# Yarrowia lipolytica W29 proteome at 29 h versus 8 h of culture (1 to 91 of 914)

Wild-type Yarrowia lipolytica W29, an oleaginous yeast, was sampled repeatedly during culture. This comparison contrasts cells at 29 h with cells at 8 h. Whole-cell soluble proteins were measured by TMTpro isobaric labelling.

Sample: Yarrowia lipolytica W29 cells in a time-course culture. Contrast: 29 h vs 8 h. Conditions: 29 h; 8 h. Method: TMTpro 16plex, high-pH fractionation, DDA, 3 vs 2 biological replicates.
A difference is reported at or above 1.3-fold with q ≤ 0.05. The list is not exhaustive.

Of 3972 proteins tested, 409 were higher and 505 lower in “29 h” than in “8 h”.

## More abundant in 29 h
{"Id": "YALI_ATCC20460_F011900.1", "Protein name": "Note:Protein of unknown function", "Fold change": "4.6-fold", "Same direction in": "3/3"}
{"Id": "YALI_ATCC20460_C001740.1", "Protein name": "Note:Protein of unknown function", "Fold change": "4.4-fold", "Same direction in": "3/3"}
{"Id": "YALI_ATCC20460_C007720.1", "Protein name": "Note:Similar to CTR1 Copper transport protein CTR1 (Candida albicans (strain SC5314 / ATCC MYA-2876))", "Fold change": "4.1-fold", "Same direction in": "3/3"}
{"Id": "YALI_ATCC20460_B003400.1", "Protein name": "Note:Protein of unknown function", "Fold change": "3.9-fold", "Same direction in": "3/3"}
{"Id": "YALI_ATCC20460_E007940.1", "Protein name": "Note:Similar to OPT2 Oligopeptide transporter 2 (Saccharomyces cerevisiae (strain ATCC 204508 / S288c))", "Fold change": "3.8-fold", "Same direction in": "3/3"}
{"Id": "YALI_ATCC20460_D001450.1", "Protein name": "Note:Protein of unknown function", "Fold change": "3.6-fold", "Same direction in": "3/3"}
{"Id": "ATG22", "Protein name": "Note:Similar to ATG22 Autophagy-related protein 22 (Yarrowia lipolytica (strain CLIB 122 / E 150))", "Fold change": "3.5-fold", "Same direction in": "3/3"}
{"Id": "YALI_ATCC20460_C007700.1", "Protein name": "Note:Similar to abcC ABC multidrug transporter C (Aspergillus fumigatus (strain ATCC MYA-4609 / CBS 101355 / FGSC A1100 / Af293))", "Fold change": "3.2-fold", "Same direction in": "3/3"}
{"Id": "YALI_ATCC20460_D011000.1", "Protein name": "Note:Similar to SMF3 Iron transporter SMF3 (Saccharomyces cerevisiae (strain ATCC 204508 / S288c))", "Fold change": "3.2-fold", "Same direction in": "3/3"}
{"Id": "YALI_ATCC20460_F012430.1", "Protein name": "Note:Protein of unknown function", "Fold change": "3-fold", "Same direction in": "3/3"}
{"Id": "YALI_ATCC20460_E001550.1", "Protein name": "Note:Protein of unknown function", "Fold change": "2.8-fold", "Same direction in": "3/3"}
{"Id": "YALI_ATCC20460_F010290.1", "Protein name": "Note:Similar to VMA3 V-type proton ATPase subunit c (Candida tropicalis)", "Fold change": "2.7-fold", "Same direction in": "3/3"}
{"Id": "YALI_ATCC20460_D010630.1", "Protein name": "Note:Similar to SSO1 Protein SSO1 (Saccharomyces cerevisiae (strain ATCC 204508 / S288c))", "Fold change": "2.7-fold", "Same direction in": "3/3"}
{"Id": "EXG1", "Protein name": "Note:Similar to EXG1 Glucan 1,3-beta-glucosidase (Yarrowia lipolytica (strain CLIB 122 / E 150))", "Fold change": "2.7-fold", "Same direction in": "3/3"}
{"Id": "YALI_ATCC20460_C006390.1", "Protein name": "Note:Similar to SOD Superoxide dismutase", "Fold change": "2.7-fold", "Same direction in": "3/3"}
{"Id": "YALI_ATCC20460_A003370.1", "Protein name": "Note:Protein of unknown function", "Fold change": "2.7-fold", "Same direction in": "3/3"}
{"Id": "YALI_ATCC20460_E006500.1", "Protein name": "Note:Similar to CTR2 Copper transport protein CTR2 (Saccharomyces cerevisiae (strain ATCC 204508 / S288c))", "Fold change": "2.6-fold", "Same direction in": "3/3"}
{"Id": "YALI_ATCC20460_C006710.1", "Protein name": "Note:Similar to COX17 Cytochrome c oxidase copper chaperone (Saccharomyces cerevisiae (strain ATCC 204508 / S288c))", "Fold change": "2.5-fold", "Same direction in": "3/3"}
{"Id": "YALI_ATCC20460_D001940.1", "Protein name": "Note:Protein of unknown function", "Fold change": "2.5-fold", "Same direction in": "3/3"}
{"Id": "YALI_ATCC20460_A004380.1", "Protein name": "Note:Similar to SPAC57A7.05 Uncharacterized protein C57A7.05 (Schizosaccharomyces pombe (strain 972 / ATCC 24843))", "Fold change": "2.5-fold", "Same direction in": "3/3"}
{"Id": "YALI_ATCC20460_F002050.1", "Protein name": "Note:Protein of unknown function", "Fold change": "2.4-fold", "Same direction in": "3/3"}
{"Id": "YALI_ATCC20460_F002980.1", "Protein name": "Note:Similar to criB MFS-type transporter criB (Aspergillus cristatus)", "Fold change": "2.4-fold", "Same direction in": "3/3"}
{"Id": "YALI_ATCC20460_E005150.1", "Protein name": "Note:Protein of unknown function", "Fold change": "2.4-fold", "Same direction in": "3/3"}
{"Id": "YALI_ATCC20460_E013750.1", "Protein name": "Note:Similar to SPAC4G8.08 Uncharacterized mitochondrial carrier C4G8.08 (Schizosaccharomyces pombe (strain 972 / ATCC 24843))", "Fold change": "2.4-fold", "Same direction in": "3/3"}
{"Id": "YALI_ATCC20460_E012470.1", "Protein name": "Note:Similar to SPCC550.01c Coiled-coil-helix-coiled-coil-helix domain-containing protein C550.01c (Schizosaccharomyces pombe (strain 972 / ATCC 24843))", "Fold change": "2.4-fold", "Same direction in": "3/3"}
{"Id": "YALI_ATCC20460_A000370.1", "Protein name": "Note:Similar to ZRT3 Zinc-regulated transporter 3 (Saccharomyces cerevisiae (strain ATCC 204508 / S288c))", "Fold change": "2.4-fold", "Same direction in": "3/3"}
{"Id": "YALI_ATCC20460_B002030.1", "Protein name": "Note:Similar to TMBIM4 Protein lifeguard 4 (Homo sapiens)", "Fold change": "2.3-fold", "Same direction in": "3/3"}
{"Id": "YALI_ATCC20460_A000060.1", "Protein name": "Note:Protein of unknown function", "Fold change": "2.3-fold", "Same direction in": "3/3"}
{"Id": "YALI_ATCC20460_D010190.1", "Protein name": "Note:Protein of unknown function", "Fold change": "2.3-fold", "Same direction in": "3/3"}
{"Id": "YALI_ATCC20460_B003860.1", "Protein name": "Note:Protein of unknown function", "Fold change": "2.3-fold", "Same direction in": "3/3"}
{"Id": "YALI_ATCC20460_E000500.1", "Protein name": "Note:Protein of unknown function", "Fold change": "2.3-fold", "Same direction in": "3/3"}
{"Id": "YALI_ATCC20460_C006820.1", "Protein name": "Note:Similar to DDB_G0274527 Zinc-regulated GTPase metalloprotein activator 1 (Dictyostelium discoideum)", "Fold change": "2.3-fold", "Same direction in": "3/3"}
{"Id": "YALI_ATCC20460_F002220.1", "Protein name": "Note:Similar to nuc-1 Phosphorus acquisition-controlling protein (Neurospora crassa (strain ATCC 24698 / 74-OR23-1A / CBS 708.71 / DSM 1257 / FGSC 987))", "Fold change": "2.3-fold", "Same direction in": "3/3"}
{"Id": "YALI_ATCC20460_F001900.1", "Protein name": "Note:Protein of unknown function", "Fold change": "2.2-fold", "Same direction in": "3/3"}
{"Id": "POL2", "Protein name": "Note:Similar to POL2 DNA polymerase epsilon catalytic subunit A (Yarrowia lipolytica (strain CLIB 122 / E 150))", "Fold change": "2.2-fold", "Same direction in": "3/3"}
{"Id": "YALI_ATCC20460_D002960.1", "Protein name": "Note:Similar to ftrA High affinity iron permease ftrA (Aspergillus fumigatus (strain ATCC MYA-4609 / CBS 101355 / FGSC A1100 / Af293))", "Fold change": "2.2-fold", "Same direction in": "3/3"}
{"Id": "YALI_ATCC20460_F002880.1", "Protein name": "Note:Similar to ARE2 Sterol O-acyltransferase 2 (Candida albicans)", "Fold change": "2.1-fold", "Same direction in": "3/3"}
{"Id": "YALI_ATCC20460_E012330.1", "Protein name": "Note:Similar to GUP1 Membrane-bound O-acyltransferase GUP1 (Candida tropicalis)", "Fold change": "2.1-fold", "Same direction in": "3/3"}
{"Id": "YALI_ATCC20460_A006880.1", "Protein name": "Note:Similar to PHO84 Inorganic phosphate transporter PHO84 (Saccharomyces cerevisiae (strain ATCC 204508 / S288c))", "Fold change": "2.1-fold", "Same direction in": "3/3"}
{"Id": "YALI_ATCC20460_F010850.1", "Protein name": "Note:Similar to RNY1 Ribonuclease T2-like (Yarrowia lipolytica (strain CLIB 122 / E 150))", "Fold change": "2.1-fold", "Same direction in": "3/3"}
{"Id": "YALI_ATCC20460_C004040.1", "Protein name": "Note:Similar to COX16 Cytochrome c oxidase assembly protein COX16, mitochondrial (Yarrowia lipolytica (strain CLIB 122 / E 150))", "Fold change": "2.1-fold", "Same direction in": "3/3"}
{"Id": "YALI_ATCC20460_B007490.1", "Protein name": "Note:Protein of unknown function", "Fold change": "2.1-fold", "Same direction in": "3/3"}
{"Id": "YALI_ATCC20460_A000710.1", "Protein name": "Note:Similar to SDH8 Succinate dehydrogenase assembly factor 4, mitochondrial (Saccharomyces cerevisiae (strain ATCC 204508 / S288c))", "Fold change": "2.1-fold", "Same direction in": "3/3"}
{"Id": "YALI_ATCC20460_F004840.1", "Protein name": "Note:Similar to SFP1 Transcription factor SFP1 (Saccharomyces cerevisiae (strain ATCC 204508 / S288c))", "Fold change": "2.1-fold", "Same direction in": "3/3"}
{"Id": "YALI_ATCC20460_B008510.1", "Protein name": "Note:Similar to pmp31 Plasma membrane proteolipid 31 (Schizosaccharomyces pombe (strain 972 / ATCC 24843))", "Fold change": "2.1-fold", "Same direction in": "3/3"}

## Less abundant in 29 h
{"Gene or accession": "SOD1", "Name": "Note:Similar to SOD1 Superoxide dismutase", "Fold change": "11-fold", "Same direction in": "3/3"}
{"Gene or accession": "YALI_ATCC20460_B008890.1", "Name": "Note:Similar to YALI0B21846g 4-hydroxyphenylpyruvate dioxygenase (Yarrowia lipolytica (strain CLIB 122 / E 150))", "Fold change": "10-fold", "Same direction in": "3/3"}
{"Gene or accession": "YALI_ATCC20460_A006920.1", "Name": "Note:Similar to btcD Alpha-ketoglutarate-dependent dioxygenase btcD (Neocamarosporium betae)", "Fold change": "8.2-fold", "Same direction in": "3/3"}
{"Gene or accession": "LIP8", "Name": "Note:Similar to mdlA Secreted mono- and diacylglycerol lipase A (Penicillium camembertii)", "Fold change": "6.7-fold", "Same direction in": "3/3"}
{"Gene or accession": "lip2", "Name": "Note:Similar to LIH1 Putative lipase LIH1 (Saccharomyces cerevisiae (strain ATCC 204508 / S288c))", "Fold change": "6.1-fold", "Same direction in": "3/3"}
{"Gene or accession": "YALI_ATCC20460_B008880.1", "Name": "Note:Similar to poxM Cytochrome P450 monooxygenase poxM (Penicillium oxalicum (strain 114-2 / CGMCC 5302))", "Fold change": "5.6-fold", "Same direction in": "3/3"}
{"Gene or accession": "YALI_ATCC20460_F009660.1", "Name": "Note:Similar to JLP1 Alpha-ketoglutarate-dependent sulfonate dioxygenase (Saccharomyces cerevisiae (strain ATCC 204508 / S288c))", "Fold change": "5.3-fold", "Same direction in": "3/3"}
{"Gene or accession": "YALI_ATCC20460_B008900.1", "Name": "Note:Similar to hmgX L-tyrosine degradation gene cluster protein hmgX (Aspergillus fumigatus (strain ATCC MYA-4609 / CBS 101355 / FGSC A1100 / Af293))", "Fold change": "5-fold", "Same direction in": "3/3"}
{"Gene or accession": "YALI_ATCC20460_A004920.1", "Name": "Note:Similar to ADH2 Alcohol dehydrogenase 2 (Yarrowia lipolytica (strain CLIB 122 / E 150))", "Fold change": "5-fold", "Same direction in": "3/3"}
{"Gene or accession": "YALI_ATCC20460_A003830.1", "Name": "Note:Similar to SPBC460.04c Putative alpha-ketoglutarate-dependent sulfonate dioxygenase (Schizosaccharomyces pombe (strain 972 / ATCC 24843))", "Fold change": "4.9-fold", "Same direction in": "3/3"}
{"Gene or accession": "YALI_ATCC20460_D011350.1", "Name": "Note:Similar to fahA Fumarylacetoacetase fahA (Aspergillus fumigatus (strain ATCC MYA-4609 / CBS 101355 / FGSC A1100 / Af293))", "Fold change": "4.9-fold", "Same direction in": "3/3"}
{"Gene or accession": "YALI_ATCC20460_F004760.1", "Name": "Note:Protein of unknown function", "Fold change": "4.8-fold", "Same direction in": "3/3"}
{"Gene or accession": "XPR2", "Name": "Note:Similar to XPR2 Alkaline extracellular protease (Yarrowia lipolytica (strain CLIB 122 / E 150))", "Fold change": "4.4-fold", "Same direction in": "3/3"}
{"Gene or accession": "YALI_ATCC20460_D011360.1", "Name": "Note:Similar to hmgA Homogentisate 1,2-dioxygenase hmgA (Aspergillus fumigatus (strain ATCC MYA-4609 / CBS 101355 / FGSC A1100 / Af293))", "Fold change": "4.3-fold", "Same direction in": "3/3"}
{"Gene or accession": "YALI_ATCC20460_C003820.1", "Name": "Note:Similar to AAE7 Acetate/butyrate--CoA ligase AAE7, peroxisomal (Arabidopsis thaliana)", "Fold change": "4.2-fold", "Same direction in": "3/3"}
{"Gene or accession": "YALI_ATCC20460_A006910.1", "Name": "Note:Similar to GLY1 Low-specificity L-threonine aldolase (Eremothecium gossypii (strain ATCC 10895 / CBS 109.51 / FGSC 9923 / NRRL Y-1056))", "Fold change": "3.9-fold", "Same direction in": "3/3"}
{"Gene or accession": "YALI_ATCC20460_B008740.1", "Name": "Note:Similar to btcD Alpha-ketoglutarate-dependent dioxygenase btcD (Neocamarosporium betae)", "Fold change": "3.8-fold", "Same direction in": "3/3"}
{"Gene or accession": "YALI_ATCC20460_E005270.1", "Name": "Note:Similar to IVD Isovaleryl-CoA dehydrogenase, mitochondrial (Arabidopsis thaliana)", "Fold change": "3.8-fold", "Same direction in": "3/3"}
{"Gene or accession": "YALI_ATCC20460_F008390.1", "Name": "Note:Similar to BAT2 Branched-chain-amino-acid aminotransferase, cytosolic (Saccharomyces cerevisiae (strain ATCC 204508 / S288c))", "Fold change": "3.8-fold", "Same direction in": "3/3"}
{"Gene or accession": "YALI_ATCC20460_D009740.1", "Name": "Note:Similar to Dbt Lipoamide acyltransferase component of branched-chain alpha-keto acid dehydrogenase complex, mitochondrial (Mus musculus)", "Fold change": "3.5-fold", "Same direction in": "3/3"}
{"Gene or accession": "YALI_ATCC20460_E001070.1", "Name": "Note:Protein of unknown function", "Fold change": "3.5-fold", "Same direction in": "3/3"}
{"Gene or accession": "YALI_ATCC20460_E003260.1", "Name": "Note:Similar to CAR1 Arginase (Kluyveromyces lactis (strain ATCC 8585 / CBS 2359 / DSM 70799 / NBRC 1267 / NRRL Y-1140 / WM37))", "Fold change": "3.5-fold", "Same direction in": "3/3"}
{"Gene or accession": "YALI_ATCC20460_B005770.1", "Name": "Note:Similar to mccA Methylcrotonoyl-CoA carboxylase subunit alpha, mitochondrial (Dictyostelium discoideum)", "Fold change": "3.5-fold", "Same direction in": "3/3"}
{"Gene or accession": "YALI_ATCC20460_B003340.1", "Name": "Note:Similar to RPS29A Small ribosomal subunit protein uS14A (Saccharomyces cerevisiae (strain ATCC 204508 / S288c))", "Fold change": "3.5-fold", "Same direction in": "3/3"}
{"Gene or accession": "ADH2", "Name": "Note:Similar to ADH2 Alcohol dehydrogenase 2 (Yarrowia lipolytica (strain CLIB 122 / E 150))", "Fold change": "3.5-fold", "Same direction in": "3/3"}
{"Gene or accession": "YALI_ATCC20460_C008410.1", "Name": "Note:Protein of unknown function", "Fold change": "3.4-fold", "Same direction in": "3/3"}
{"Gene or accession": "YALI_ATCC20460_B003100.1", "Name": "Note:Similar to MET16 Phosphoadenosine phosphosulfate reductase (Saccharomyces cerevisiae (strain ATCC 204508 / S288c))", "Fold change": "3.2-fold", "Same direction in": "3/3"}
{"Gene or accession": "YALI_ATCC20460_D000520.1", "Name": "Note:Similar to OYE2 NADPH dehydrogenase 2 (Saccharomyces cerevisiae (strain ATCC 204508 / S288c))", "Fold change": "3.2-fold", "Same direction in": "3/3"}
{"Gene or accession": "YALI_ATCC20460_F009360.1", "Name": "Note:Similar to MYCGRDRAFT_76805 Enoyl-CoA isomerase/hydratase MYCGRDRAFT_76805 (Zymoseptoria tritici (strain CBS 115943 / IPO323))", "Fold change": "3.2-fold", "Same direction in": "3/3"}
{"Gene or accession": "YALI_ATCC20460_F002180.1", "Name": "Note:Similar to bkdB 2-oxoisovalerate dehydrogenase subunit beta, mitochondrial (Dictyostelium discoideum)", "Fold change": "3.1-fold", "Same direction in": "3/3"}
{"Gene or accession": "YALI_ATCC20460_F004160.1", "Name": "Note:Similar to FDH1 S-(hydroxymethyl)glutathione dehydrogenase (Candida maltosa)", "Fold change": "3-fold", "Same direction in": "3/3"}
{"Gene or accession": "YALI_ATCC20460_E005280.1", "Name": "Note:Similar to Mccc2 Probable methylcrotonoyl-CoA carboxylase beta chain, mitochondrial (Drosophila melanogaster)", "Fold change": "3-fold", "Same direction in": "3/3"}
{"Gene or accession": "YALI_ATCC20460_D002800.1", "Name": "Note:Similar to PDC1 Pyruvate decarboxylase (Kluyveromyces lactis (strain ATCC 8585 / CBS 2359 / DSM 70799 / NBRC 1267 / NRRL Y-1140 / WM37))", "Fold change": "3-fold", "Same direction in": "3/3"}
{"Gene or accession": "YALI_ATCC20460_F011160.1", "Name": "Note:Similar to oxct1 Probable succinyl-CoA:3-ketoacid coenzyme A transferase, mitochondrial (Dictyostelium discoideum)", "Fold change": "2.9-fold", "Same direction in": "3/3"}
{"Gene or accession": "YALI_ATCC20460_C004650.1", "Name": "Note:Similar to RPS10 Small ribosomal subunit protein eS10 (Candida albicans (strain SC5314 / ATCC MYA-2876))", "Fold change": "2.9-fold", "Same direction in": "3/3"}
{"Gene or accession": "YALI_ATCC20460_E003880.1", "Name": "Note:Similar to egt-2 Hercynylcysteine sulfoxide lyase (Neurospora crassa (strain ATCC 24698 / 74-OR23-1A / CBS 708.71 / DSM 1257 / FGSC 987))", "Fold change": "2.8-fold", "Same direction in": "3/3"}
{"Gene or accession": "LYC1", "Name": "Note:Similar to LYC1 Lysine acetyltransferase (Yarrowia lipolytica (strain CLIB 122 / E 150))", "Fold change": "2.8-fold", "Same direction in": "3/3"}
{"Gene or accession": "YALI_ATCC20460_D002950.1", "Name": "Note:Similar to fetC Iron transport multicopper oxidase fetC (Epichloe festucae (strain E2368))", "Fold change": "2.8-fold", "Same direction in": "3/3"}
{"Gene or accession": "YALI_ATCC20460_C000110.1", "Name": "Note:Similar to YJR096W Uncharacterized oxidoreductase YJR096W (Saccharomyces cerevisiae (strain ATCC 204508 / S288c))", "Fold change": "2.8-fold", "Same direction in": "3/3"}
{"Gene or accession": "YALI_ATCC20460_D003580.1", "Name": "Note:Similar to Bckdha 2-oxoisovalerate dehydrogenase subunit alpha, mitochondrial (Mus musculus)", "Fold change": "2.8-fold", "Same direction in": "3/3"}
{"Gene or accession": "YALI_ATCC20460_B007920.1", "Name": "Note:Similar to YOL057W Probable dipeptidyl peptidase 3 (Saccharomyces cerevisiae (strain ATCC 204508 / S288c))", "Fold change": "2.8-fold", "Same direction in": "3/3"}
{"Gene or accession": "YALI_ATCC20460_E010580.1", "Name": "Note:Similar to CYP52A3-A Cytochrome P450 52A3-A (Candida maltosa)", "Fold change": "2.7-fold", "Same direction in": "3/3"}
{"Gene or accession": "YALI_ATCC20460_F007530.1", "Name": "Note:Similar to araE Arabinose-proton symporter (Klebsiella oxytoca)", "Fold change": "2.7-fold", "Same direction in": "3/3"}
{"Gene or accession": "YALI_ATCC20460_D005250.1", "Name": "Note:Similar to Hao1 2-Hydroxyacid oxidase 1 (Rattus norvegicus)", "Fold change": "2.6-fold", "Same direction in": "3/3"}
{"Gene or accession": "YALI_ATCC20460_C006230.1", "Name": "Note:Similar to psoE Glutathione S-transferase psoE (Aspergillus fumigatus (strain ATCC MYA-4609 / CBS 101355 / FGSC A1100 / Af293))", "Fold change": "2.6-fold", "Same direction in": "3/3"}
{"Gene or accession": "YALI_ATCC20460_F003580.1", "Name": "Note:Similar to SPBC1778.03c NAD-capped RNA hydrolase (Schizosaccharomyces pombe (strain 972 / ATCC 24843))", "Fold change": "2.6-fold", "Same direction in": "3/3"}

Metal-handling proteins rise at 29 h, including the copper transporters CTR1 and CTR2, the copper chaperone COX17, the zinc transporter ZRT3 and the iron transporter SMF3. Cu/Zn SOD1, tyrosine and branched-chain amino acid catabolic enzymes and secreted lipases fall. Ribosomal proteins tend to be lower overall, in line with slowing growth.